== Escherichia coli pyrI (Aspartate carbamoyltransferase regulatory chain) ==

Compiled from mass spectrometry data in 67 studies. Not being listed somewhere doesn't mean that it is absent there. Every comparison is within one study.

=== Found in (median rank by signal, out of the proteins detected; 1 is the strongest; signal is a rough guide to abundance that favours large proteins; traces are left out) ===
biofilm | rank 110 of 2100 (2 studies, 40 to 180)
cultured cells | rank 550 of 1800 (57 studies, middle half 250 to 850)
cultured cells (Escherichia coli with Escherichia phage hildybeyeler) | rank 1300 of 2400 (1 study)
cultured cells (Escherichia coli with Escherichia virus T7) | rank 1600 of 2700 (1 study)
SNU-C5 cells (Homo sapiens with Escherichia coli) | rank 4400 of 9100 (1 study)

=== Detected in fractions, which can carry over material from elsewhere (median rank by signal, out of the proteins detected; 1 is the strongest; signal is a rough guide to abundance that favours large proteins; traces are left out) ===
cultured cells, soluble high molecular weight fraction | rank 7 of 1800 (1 study)
cultured cells, soluble fraction | rank 25 of 2100 (1 study)
cultured cells, protein aggregates | rank 140 of 2400 (1 study)
culture medium (Escherichia phage lambda with Escherichia coli) | rank 130 of 1500 (1 study)

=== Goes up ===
ssrA deletion vs wild type, both with pMW118 vector, in Escherichia coli BW25113 cultures carrying the pMW118 vector: 3.6-fold (n=3)
periplasmic hGH production (DsbA signal peptide) vs empty vector, in Escherichia coli W3110 Δrha cells carrying a rhamnose-inducible expression vector, grown in LB: 1.9-fold (n=3)
periplasmic hGH production (OmpA signal peptide) vs empty vector, in Escherichia coli W3110 Δrha cells carrying a rhamnose-inducible expression vector, grown in LB: 1.6-fold (n=3)
exponential phase vs lag phase, in Escherichia coli K-12 DH5α cells grown in M9LB medium: 1.5-fold (n=3)
early stationary phase vs exponential phase, in Escherichia coli K-12 DH5α cells grown in M9LB medium: 2-fold (n=3)
exponential phase vs lag phase, in OOPS interphase (protein-RNA adducts) from UV-cross-linked Escherichia coli K-12 DH5α cells grown in M9LB medium: 1.4-fold (n=3)
2,2'-dipyridyl (iron chelation) vs no chelator, in tusA deletion, in Escherichia coli BW25113 cells grown anaerobically in LB with nitrate: 1.9-fold (n=3)
K4M-derived strains (cnFDH) vs K4e parent (psFDH), during mevalonate production, in formatotrophic engineered Escherichia coli strains carrying a mevalonate pathway plasmid, grown on formate and glucose: 1.7-fold (n=4)
evolved K4Me1 vs K4e parental strain, during mevalonate production, in engineered formatotrophic Escherichia coli K4 strains carrying the mevalonate pathway plasmid: 1.8-fold (n=4)
evolved K4Me2 vs K4e parental strain, during mevalonate production, in engineered formatotrophic Escherichia coli K4 strains carrying the mevalonate pathway plasmid: 1.6-fold (n=4)
K4M* strain vs K4e parental strain, in engineered formatotrophic Escherichia coli K4 strains: 2.1-fold (n=3)
evolved K4Me1 vs K4e parental strain, in engineered formatotrophic Escherichia coli K4 strains: 2.3-fold (n=3)
tolC ybjP double deletion vs wild type, exponential phase, in Escherichia coli BW25113 cells grown in Mueller Hinton broth, exponential phase: 7.9-fold (n=3)
0.05 mM IPTG vs no IPTG, phaB plasmid, in engineered E. coli strain MX203 cultures: 2-fold (n=3)
0.5 mM IPTG vs no IPTG, phaB plasmid, in engineered E. coli strain MX203 cultures: 2.7-fold (n=3)
EPEC-0 infection (2 h) vs uninfected, in human SNU-C5 colorectal cancer cells: 4.2-fold (n=2)
EPEC-1 infection (2 h) vs uninfected, in human SNU-C5 colorectal cancer cells: 18-fold (n=2)
EPEC-2 infection (2 h) vs uninfected, in human SNU-C5 colorectal cancer cells: 16-fold (n=2)
EPEC-1 TirAA infection (2 h) vs uninfected, in human SNU-C5 colorectal cancer cells: 24-fold (n=2)

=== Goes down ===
dnaKJ deletion vs wild type, in Escherichia coli MG1655 cells grown in LB: 3.8-fold (n=2)
dnaKJ and lon deletion vs wild type, in Escherichia coli MG1655 cells grown in LB: 4-fold (n=2)
editing-deficient IleRS vs wild-type IleRS, both with clpB deletion and valine added, in Escherichia coli K-12 cells: 1.7-fold (n=4)
combined ettA, uup, yheS and ybiT deletion vs wild type, in Escherichia coli BW25113 total proteome: 5.7-fold (n=2)
human serum vs RPMI medium, 2 h, in Escherichia coli clinical strain B36 cells: 2.6-fold (n=6)
human serum vs RPMI medium, 2 h, in Escherichia coli clinical strain MS14387 cells: 1.5-fold (n=6)
aerobic vs anaerobic growth, wild type, in uropathogenic Escherichia coli CFT073 cells grown in MOPS glucose minimal medium: 1.8-fold (n=3)
90 min outgrowth vs stationary phase (0 min), in Escherichia coli K-12 cells growing in LB: 7.1-fold (n=2)
rpoB H526Y mutant vs wild type, in Escherichia coli MG1655 cultures grown to mid-log phase: 2.5-fold (n=3)
sdsR deletion vs wild type, in Escherichia coli K-12 MG1655 cells grown in Gutnick minimal medium and nitrogen-starved for 24 h: 1.5-fold (n=3)
nitroxoline-resistant mutant M10 vs wild type, in Escherichia coli ATCC 25922 grown to early stationary phase in Mueller-Hinton broth: 4.5-fold (n=4)
corramycin (0.125x MIC) vs DMSO, in Escherichia coli ATCC 25922 cells grown in LB to early stationary phase: 2.6-fold (n=4)
argR deletion vs wild type, both in glucose plus casamino acids, in Escherichia coli BW25113 cells grown in M9 minimal medium: 2.2-fold (n=3)
Resc4 expression vs natural metC expression, in soluble fraction of E. coli delta metC cells grown in minimal medium to stationary phase: 2.1-fold (n=3)

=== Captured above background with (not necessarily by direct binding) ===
His-tagged SecYEG pull-down vs untagged SecYEG control, without cross-linking, in TALON pull-downs of membrane extracts from Escherichia coli BL21 cells overexpressing SecYEG: 4.2-fold (n=4)

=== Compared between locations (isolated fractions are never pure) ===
outer membrane vesicles vs parent whole bacteria, in Escherichia coli cultured cells: 19-fold lower (n=3)